# Oleoylcholine

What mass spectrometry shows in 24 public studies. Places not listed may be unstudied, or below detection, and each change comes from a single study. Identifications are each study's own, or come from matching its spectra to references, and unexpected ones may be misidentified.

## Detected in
- blood plasma (Homo sapiens) [10 studies]
- blood serum (Homo sapiens) [2 studies]
- blood serum (Mus musculus) [2 studies]
- cecal contents (Mus musculus) [2 studies]
- right ventricle (Rattus norvegicus) [2 studies]
- MDCK cells (Canis lupus familiaris) [1 study]
- blood serum (Homo sapiens with Plasmodium falciparum) [1 study]
- feces (Mus musculus) [1 study]
- blood plasma (Mus musculus) [1 study]
- cecum (Mus musculus with Escherichia coli) [1 study]
- cecum (Mus musculus) [1 study]
- cultured kidney cells (Mus musculus) [1 study]
- heart (Mus musculus) [1 study]
- colon mucosa (Mus musculus) [1 study]
- stomach contents (Mus musculus) [1 study]
- proximal small intestine contents (Mus musculus) [1 study]
- mid small intestine contents (Mus musculus) [1 study]
- distal small intestine contents (Mus musculus) [1 study]
- colon contents (Mus musculus) [1 study]
- hippocampus (Rattus norvegicus) [1 study]

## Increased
- 30 h after C. difficile challenge vs before challenge — cecal content of cefoperazone-treated adult C57BL/6 mice — 2.2× (n=7)
- Ift88 knockout vs Ift88 rescue — mouse Ift88-null kidney cells — 1.8× (n=6)

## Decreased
- obesity without neuropathy vs lean controls — blood plasma of obese adults vs blood plasma of lean adults without neuropathy — 3.5× (n=43)
- obese with neuropathy vs lean controls — blood plasma of obese adults vs blood plasma of lean adults without neuropathy — 2.5× (n=43)
- restraint stress (collected immediately) vs naive — caecal contents of adult male conventional C57BL/6J mice — 3.7× (n=7)